Title: NEFM Neurofilament medium polypeptide in Bos taurus

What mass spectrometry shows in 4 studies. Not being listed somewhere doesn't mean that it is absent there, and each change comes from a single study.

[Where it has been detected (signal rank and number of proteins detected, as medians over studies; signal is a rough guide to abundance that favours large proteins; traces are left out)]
* cerebral cortex: #12 of 1200 (1 study)
* arcuate nucleus: #94 of 4300 (1 study)
* vitreous humor: #750 of 1200 (1 study)
* anterior pituitary: #1400 of 3800 (1 study)